**Chlamydomonas reinhardtii RPL14 Ribosomal protein L14**

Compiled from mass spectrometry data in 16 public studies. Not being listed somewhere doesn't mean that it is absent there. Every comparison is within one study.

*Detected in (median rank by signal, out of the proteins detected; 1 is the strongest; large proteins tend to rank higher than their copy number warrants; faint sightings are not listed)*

cultured cells — rank 200 of 1900 (13 studies, middle half 90 to 270)

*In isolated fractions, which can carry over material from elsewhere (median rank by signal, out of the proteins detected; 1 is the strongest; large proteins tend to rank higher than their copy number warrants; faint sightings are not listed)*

cultured cells, extracellular vesicles — rank 120 of 1400 (1 study)
chloroplasts, low-density membrane — rank 58 of 210 (1 study)
cultured cells, thylakoids — rank 440 of 2200 (1 study)